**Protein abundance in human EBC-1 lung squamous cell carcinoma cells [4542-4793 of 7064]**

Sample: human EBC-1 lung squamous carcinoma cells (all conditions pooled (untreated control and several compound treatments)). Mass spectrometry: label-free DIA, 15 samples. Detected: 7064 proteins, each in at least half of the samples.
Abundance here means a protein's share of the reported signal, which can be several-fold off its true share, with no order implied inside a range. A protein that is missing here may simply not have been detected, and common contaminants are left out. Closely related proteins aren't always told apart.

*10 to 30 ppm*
MTOR-associated protein MEAK7 (A8K5C2)
Abl interactor 2 (ABI2) [Q9NYB9]
Lysosomal acid phosphatase (ACP2) [P11117]
Beta-centractin (ACTR1B) [P42025]
Acylphosphatase-2 (ACYP2) [P14621]
Aftiphilin (AFTPH) [Q6ULP2]
Transcription factor Gibbin (AHDC1) [Q5TGY3]
Aryl hydrocarbon receptor (AHR) [P35869]
Axin interactor, dorsalization-associated protein (AIDA) [Q96BJ3]
UDP-N-acetylglucosamine transferase subunit ALG13 (ALG13) [Q9NP73]
Anoctamin-6 (ANO6) [Q4KMQ2]
Annexin A6 (ANXA6) [P08133]
Aprataxin (APTX) [Q7Z2E3]
Arf-GAP with Rho-GAP domain, ANK repeat and PH domain-containing protein 1 (ARAP1) [Q96P48]
Rho GTPase-activating protein 5 (ARHGAP5) [Q13017]
Rho guanine nucleotide exchange factor 18 (ARHGEF18) [Q6ZSZ5]
AT-rich interactive domain-containing protein 2 (ARID2) [Q68CP9]
Armadillo repeat-containing protein 6 (ARMC6) [Q6NXE6]
LisH domain-containing protein ARMC9 (ARMC9) [Q7Z3E5]
Armadillo-like helical domain-containing protein 3 (ARMH3) [Q5T2E6]
Arylsulfatase B (ARSB) [P15848]
Autophagy-related protein 13 (ATG13) [O75143]
Late secretory pathway protein AVL9 homolog (AVL9) [Q8NBF6]
Tyrosine-protein kinase receptor UFO (AXL) [P30530]
BRISC and BRCA1-A complex member 2 (BABAM2) [Q9NXR7]
Biogenesis of lysosome-related organelles complex 1 subunit 1 (BLOC1S1) [P78537]
Biogenesis of lysosome-related organelles complex 1 subunit 4 (BLOC1S4) [Q9NUP1]
Biogenesis of lysosome-related organelles complex 1 subunit 5 (BLOC1S5) [Q8TDH9]
BLOC-1-related complex subunit 8 (BORCS8) [Q96FH0]
B box and SPRY domain-containing protein (BSPRY) [Q5W0U4]
TATA-binding protein-associated factor 172 (BTAF1) [O14981]
Calmodulin-regulated spectrin-associated protein 2 (CAMSAP2) [Q08AD1]
Calpain-5 (CAPN5) [O15484]
Cyclin-D1-binding protein 1 (CCNDBP1) [O95273]
Translation initiation factor eIF2 assembly protein (CDC123) [O75794]
Anaphase-promoting complex subunit CDC26 (CDC26) [Q8NHZ8]
Cell division cycle protein 27 homolog (CDC27) [P30260]
Pre-mRNA-processing factor 17 (CDC40) [O60508]
Chromodomain Y-like protein (CDYL) [Q9Y232]
Cell surface hyaluronidase CEMIP2 (CEMIP2) [Q9UHN6]
Centromere protein U (CENPU) [Q71F23]
Centrosomal protein 43 (CEP43) [O95684]
Cingulin-like protein 1 (CGNL1) [Q0VF96]
Chromodomain-helicase-DNA-binding protein 1 (CHD1) [O14646]
Citron Rho-interacting kinase (CIT) [O14578]
Cytochrome c oxidase assembly factor 5 (COA5) [Q86WW8]
COMM domain-containing protein 10 (COMMD10) [Q9Y6G5]
Quinone oxidoreductase-like protein 1 (CRYZL1) [O95825]
CWF19-like protein 2 (CWF19L2) [Q2TBE0]
Plasma membrane ascorbate-dependent reductase CYBRD1 (CYBRD1) [Q53TN4]
mRNA-decapping enzyme 1B (DCP1B) [Q8IZD4]
ATP-dependent RNA helicase DDX55 (DDX55) [Q8NHQ9]
Diacylglycerol kinase alpha (DGKA) [P23743]
2-oxoadipate dehydrogenase complex component E1 (DHTKD1) [Q96HY7]
ATP-dependent RNA helicase DHX29 (DHX29) [Q7Z478]
DnaJ homolog subfamily C member 17 (DNAJC17) [Q9NVM6]
Dynamin-binding protein (DNMBP) [Q6XZF7]
Segment polarity protein dishevelled homolog DVL-3 (DVL3) [Q92997]
Echinoderm microtubule-associated protein-like 3 (EML3) [Q32P44]
E1A-binding protein p400 (EP400) [Q96L91]
EPM2A-interacting protein 1 (EPM2AIP1) [Q7L775]
Epsin-1 (EPN1) [Q9Y6I3]
Epsin-2 (EPN2) [O95208]
General transcription and DNA repair factor IIH helicase subunit XPD (ERCC2) [P18074]
Ethanolamine kinase 1 (ETNK1) [Q9HBU6]
Protein phosphatase EYA3 (EYA3) [Q99504]
Histone-lysine N-methyltransferase EZH2 (EZH2) [Q15910]
Protein FAM114A2 (FAM114A2) [Q9NRY5]
Glycosaminoglycan xylosylkinase (FAM20B) [O75063]
Protein FAM241B (FAM241B) [Q96D05]
Fanconi anemia group I protein (FANCI) [Q9NVI1]
F-box/LRR-repeat protein 18 (FBXL18) [Q96ME1]
Fermitin family homolog 1 (FERMT1) [Q9BQL6]
Folylpolyglutamate synthase, mitochondrial (FPGS) [Q05932]
UAP56-interacting factor (FYTTD1) [Q96QD9]
Galactocerebrosidase (GALC) [P54803]
Polypeptide N-acetylgalactosaminyltransferase 10 (GALNT10) [Q86SR1]
Polypeptide N-acetylgalactosaminyltransferase 6 (GALNT6) [Q8NCL4]
Glycerophosphodiester phosphodiesterase 1 (GDE1) [Q9NZC3]
Lysophospholipase D GDPD1 (GDPD1) [Q8N9F7]
GDP-D-glucose phosphorylase 1 (GDPGP1) [Q6ZNW5]
Gem-associated protein 4 (GEMIN4) [P57678]
GRB10-interacting GYF protein 1 (GIGYF1) [O75420]
GPN-loop GTPase 3 (GPN3) [Q9UHW5]
Beta-adrenergic receptor kinase 1 (GRK2) [P25098]
Genetic suppressor element 1 (GSE1) [Q14687]
Glutathione S-transferase P (GSTP1) [P09211]
General transcription factor 3C polypeptide 3 (GTF3C3) [Q9Y5Q9]
HCLS1-associated protein X-1 (HAX1) [O00165]
HBS1-like protein (HBS1L) [Q9Y450]
Methyltransferase HEMK2 (HEMK2) [Q9Y5N5]
Homocysteine-responsive endoplasmic reticulum-resident ubiquitin-like domain member 1 protein (HERPUD1) [Q15011]
3-hydroxy-3-methylglutaryl-coenzyme A reductase (HMGCR) [P04035]
Iron-sulfur cluster assembly factor IBA57, mitochondrial (IBA57) [Q5T440]
Insulin-like growth factor-binding protein 4 (IGFBP4) [P22692]
Insulin-like growth factor-binding protein 6 (IGFBP6) [P24592]
Insulin-like growth factor-binding protein 7 (IGFBP7) [Q16270]
Inhibitor of growth protein 4 (ING4) [Q9UNL4]
Iron-sulfur cluster assembly 2 homolog, mitochondrial (ISCA2) [Q86U28]
Intersectin-1 (ITSN1) [Q15811]
Bifunctional arginine demethylase and lysyl-hydroxylase JMJD6 (JMJD6) [Q6NYC1]
KN motif and ankyrin repeat domain-containing protein 2 (KANK2) [Q63ZY3]
BTB/POZ domain-containing protein KCTD18 (KCTD18) [Q6PI47]
BTB/POZ domain-containing protein KCTD5 (KCTD5) [Q9NXV2]
Ketohexokinase (KHK) [P50053]
Kallikrein-6 (KLK6) [Q92876]
Leukocyte receptor cluster member 1 (LENG1) [Q96BZ8]
Galectin-related protein (LGALSL) [Q3ZCW2]
Membrane-associated guanylate kinase, WW and PDZ domain-containing protein 3 (MAGI3) [Q5TCQ9]
Mitochondrial assembly of ribosomal large subunit protein 1 (MALSU1) [Q96EH3]
Mediator of RNA polymerase II transcription subunit 20 (MED20) [Q9H944]
Mediator of RNA polymerase II transcription subunit 21 (MED21) [Q13503]
Mediator of RNA polymerase II transcription subunit 22 (MED22) [Q15528]
E3 ubiquitin-protein ligase Midline-1 (MID1) [O15344]
Max-binding protein MNT (MNT) [Q99583]
Adenylyltransferase and sulfurtransferase MOCS3 (MOCS3) [O95396]
ATPase MORC2 (MORC2) [Q9Y6X9]
M-phase phosphoprotein 8 (MPHOSPH8) [Q99549]
Small ribosomal subunit protein bS21m (MRPS21) [P82921]
Macrophage-stimulating protein receptor (MST1R) [Q04912]
Transcription termination factor 3, mitochondrial (MTERF3) [Q96E29]
Mitochondrial fission process protein 1 (MTFP1) [Q9UDX5]
Translation initiation factor IF-3, mitochondrial (MTIF3) [Q9H2K0]
Phosphatidylinositol-3,5-bisphosphate 3-phosphatase MTMR6 (MTMR6) [Q9Y217]
N-alpha-acetyltransferase 35, NatC auxiliary subunit (NAA35) [Q5VZE5]
Complex I intermediate-associated protein 30, mitochondrial (NDUFAF1) [Q9Y375]
E3 ubiquitin-protein ligase NEDD4 (NEDD4) [P46934]
Neudesin (NENF) [Q9UMX5]
NFATC2-interacting protein (NFATC2IP) [Q8NCF5]
NF-kappa-B inhibitor beta (NFKBIB) [Q15653]
Nuclear receptor subfamily 2 group C member 1 (NR2C1) [P13056]
GTPase NRas (NRAS) [P01111]
Non-structural maintenance of chromosomes element 1 homolog (NSMCE1) [Q8WV22]
tRNA (cytosine(72)-C(5))-methyltransferase NSUN6 (NSUN6) [Q8TEA1]
5'-nucleotidase domain-containing protein 3 (NT5DC3) [Q86UY8]
Protein N-terminal asparagine amidohydrolase (NTAN1) [Q96AB6]
Uridine diphosphate glucose pyrophosphatase NUDT14 (NUDT14) [O95848]
Oxysterol-binding protein-related protein 11 (OSBPL11) [Q9BXB4]
Oxidoreductase-like domain-containing protein 1 (OXLD1) [Q5BKU9]
PABIR family member 2 (PABIR2) [Q7Z309]
Protein mono-ADP-ribosyltransferase PARP4 (PARP4) [Q9UKK3]
Phenazine biosynthesis-like domain-containing protein (PBLD) [P30039]
Pterin-4-alpha-carbinolamine dehydratase 2 (PCBD2) [Q9H0N5]
Protocadherin gamma-B5 (PCDHGB5) [Q9Y5G0]
mRNA (2'-O-methyladenosine-N(6)-)-methyltransferase (PCIF1) [Q9H4Z3]
cGMP-specific 3',5'-cyclic phosphodiesterase (PDE5A) [O76074]
Chronophin (PDXP) [Q96GD0]
Peroxisomal ATPase PEX1 (PEX1) [O43933]
6-phosphofructo-2-kinase/fructose-2,6-bisphosphatase 3 (PFKFB3) [Q16875]
Histone lysine demethylase PHF8 (PHF8) [Q9UPP1]
Type 1 phosphatidylinositol 4,5-bisphosphate 4-phosphatase (PIP4P1) [Q86T03]
cAMP-dependent protein kinase inhibitor gamma (PKIG) [Q9Y2B9]
Pyruvate kinase PKLR (PKLR) [P30613]
Phospholipase D1 (PLD1) [Q13393]
Plasminogen receptor (KT) (PLGRKT) [Q9HBL7]
Polyamine-modulated factor 1 (PMF1) [Q6P1K2]
GDP-fucose protein O-fucosyltransferase 2 (POFUT2) [Q9Y2G5]
DNA polymerase epsilon catalytic subunit A (POLE) [Q07864]
DNA-directed RNA polymerases I, II, and III subunit RPABC2 (POLR2F) [P61218]
Protein phosphatase 1 regulatory subunit 21 (PPP1R21) [Q6ZMI0]
Calcineurin subunit B type 1 (PPP3R1) [P63098]
Pre-mRNA-processing factor 39 (PRPF39) [Q86UA1]
Pentatricopeptide repeat-containing protein 1, mitochondrial (PTCD1) [O75127]
Pseudouridine-5'-phosphatase (PUDP) [Q08623]
Pyrroline-5-carboxylate reductase 1, mitochondrial (PYCR1) [P32322]
Transcriptional regulator QRICH1 (QRICH1) [Q2TAL8]
R3H domain-containing protein 1 (R3HDM1) [Q15032]
Ran-binding protein 10 (RANBP10) [Q6VN20]
Ras-associated and pleckstrin homology domains-containing protein 1 (RAPH1) [Q70E73]
ATP-dependent DNA helicase Q5 (RECQL5) [O94762]
All-trans-retinol 13,14-reductase (RETSAT) [Q6NUM9]
Rho-related BTB domain-containing protein 3 (RHOBTB3) [O94955]
Rho-related GTP-binding protein RhoD (RHOD) [O00212]
Antiviral innate immune response receptor RIG-I (RIGI) [O95786]
Serine/threonine-protein kinase RIO3 (RIOK3) [O14730]
E3 ubiquitin-protein ligase RNF185 (RNF185) [Q96GF1]
mRNA-capping enzyme (RNGTT) [O60942]
RPA-interacting protein (RPAIN) [Q86UA6]
Ribonuclease P protein subunit p25 (RPP25) [Q9BUL9]
Probable ribosome biogenesis protein RLP24 (RSL24D1) [Q9UHA3]
Stearoyl-CoA desaturase 5 (SCD5) [Q86SK9]
Thioredoxin reductase-like selenoprotein T (SELENOT) [P62341]
Selenide, water dikinase 2 (SEPHS2) [Q99611]
Serpin B8 (SERPINB8) [P50452]
Histone-lysine N-methyltransferase SETD1A (SETD1A) [O15047]
Epsilon-sarcoglycan (SGCE) [O43556]
Single Ig IL-1-related receptor (SIGIRR) [Q6IA17]
Homeobox protein SIX4 (SIX4) [Q9UIU6]
Solute carrier family 12 member 9 (SLC12A9) [Q9BXP2]
Equilibrative nucleoside transporter 1 (SLC29A1) [Q99808]
Proton-coupled zinc antiporter SLC30A9, mitochondrial (SLC30A9) [Q6PML9]
Choline transporter-like protein 2 (SLC44A2) [Q8IWA5]
Stromal membrane-associated protein 1 (SMAP1) [Q8IYB5]
Vinexin (SORBS3) [O60504]
Sperm-associated antigen 5 (SPAG5) [Q96R06]
S1 RNA-binding domain-containing protein 1 (SRBD1) [Q8N5C6]
Helicase SRCAP (SRCAP) [Q6ZRS2]
Translocon-associated protein subunit gamma (SSR3) [Q9UNL2]
Syntaxin-19 (STX19) [Q8N4C7]
Syntaxin-6 (STX6) [O43752]
STAGA complex 65 subunit gamma (SUPT7L) [O94864]
Synergin gamma (SYNRG) [Q9UMZ2]
E3 ubiquitin-protein ligase synoviolin (SYVN1) [Q86TM6]
TAF6-like RNA polymerase II p300/CBP-associated factor-associated factor 65 kDa subunit 6L (TAF6L) [Q9Y6J9]
Transcription initiation factor TFIID subunit 9B (TAF9B) [Q9HBM6]
Phosphatidate cytidylyltransferase, mitochondrial (TAMM41) [Q96BW9]
Threonine--tRNA ligase, mitochondrial (TARS2) [Q9BW92]
TBC1 domain family member 20 (TBC1D20) [Q96BZ9]
TBC1 domain family member 24 (TBC1D24) [Q9ULP9]
Transcription factor 12 (TCF12) [Q99081]
Tuftelin-interacting protein 11 (TFIP11) [Q9UBB9]
Trimethylguanosine synthase (TGS1) [Q96RS0]
Mitochondrial import inner membrane translocase subunit Tim10 B (TIMM10B) [Q9Y5J6]
Transmembrane protein 209 (TMEM209) [Q96SK2]
Membralin (TMEM259) [Q4ZIN3]
EKC/KEOPS complex subunit TP53RK (TP53RK) [Q96S44]
Trafficking protein particle complex subunit 11 (TRAPPC11) [Q7Z392]
E3 ubiquitin-protein ligase TRIM11 (TRIM11) [Q96F44]
E3 ubiquitin-protein ligase TRIM38 (TRIM38) [O00635]
E3 ubiquitin-protein ligase TRIM4 (TRIM4) [Q9C037]
Tripartite motif-containing protein 5 (TRIM5) [Q9C035]
tRNA-splicing endonuclease subunit Sen34 (TSEN34) [Q9BSV6]
Tetraspanin-13 (TSPAN13) [O95857]
Tetraspanin-15 (TSPAN15) [O95858]
Testis-specific Y-encoded protein 9 (TSPY9) [A0A494C1R9]
Gamma-tubulin complex component 3 (TUBGCP3) [Q96CW5]
Speckle targeted PIP5K1A-regulated poly(A) polymerase (TUT1) [Q9H6E5]
Twisted gastrulation protein homolog 1 (TWSG1) [Q9GZX9]
Gamma-taxilin (TXLNG) [Q9NUQ3]
UDP-N-acetylhexosamine pyrophosphorylase (UAP1) [Q16222]
Ubiquitin-associated domain-containing protein 2 (UBAC2) [Q8NBM4]
UBX domain-containing protein 6 (UBXN6) [Q9BZV1]
Ubiquinol-cytochrome c reductase complex assembly factor 4 (UQCC4) [Q4G0I0]
Upstream stimulatory factor 1 (USF1) [P22415]
Ubiquitin carboxyl-terminal hydrolase 47 (USP47) [Q96K76]
UV radiation resistance-associated gene protein (UVRAG) [Q9P2Y5]
Vacuolar protein sorting-associated protein 52 homolog (VPS52) [Q8N1B4]
WASH complex subunit 4 (WASHC4) [Q2M389]
WD repeat-containing protein 13 (WDR13) [Q9H1Z4]
WD repeat-containing protein 44 (WDR44) [Q5JSH3]
WD repeat domain phosphoinositide-interacting protein 3 (WDR45B) [Q5MNZ6]
WD repeat domain-containing protein 83 (WDR83) [Q9BRX9]
Protein wntless homolog (WLS) [Q5T9L3]
Protein YIPF5 (YIPF5) [Q969M3]
Zinc finger and BTB domain-containing protein 7A (ZBTB7A) [O95365]
Zinc finger CCHC domain-containing protein 17 (ZCCHC17) [Q9NP64]
Zinc finger CCHC-type and RNA-binding motif-containing protein 1 (ZCRB1) [Q8TBF4]
Zinc finger FYVE domain-containing protein 26 (ZFYVE26) [Q68DK2]
MYND-type zinc finger-containing chromatin reader ZMYND8 (ZMYND8) [Q9ULU4]
Zinc finger protein 148 (ZNF148) [Q9UQR1]
Zinc finger protein 330 (ZNF330) [Q9Y3S2]
Zinc finger protein 687 (ZNF687) [Q8N1G0]